Os06g0274000, Heat shock factor binding protein in Oryza sativa

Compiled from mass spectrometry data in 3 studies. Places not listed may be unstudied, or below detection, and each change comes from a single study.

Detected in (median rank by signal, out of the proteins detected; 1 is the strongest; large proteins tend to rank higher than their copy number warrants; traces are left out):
- seedling | #1600 of 4200 (1 study)
- leaf | #3200 of 7500 (1 study)
- seed | #3800 of 6000 (1 study)